== SM 33:2;O3 ==

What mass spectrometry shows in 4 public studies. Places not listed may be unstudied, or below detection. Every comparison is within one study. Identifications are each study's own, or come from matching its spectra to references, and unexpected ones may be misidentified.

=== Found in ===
  blood (Homo sapiens) — 1 study
  gastroesophageal junction (Mus musculus) — 1 study
  blood plasma (Mus musculus) — 1 study
  bone marrow-derived macrophages (Mus musculus) — 1 study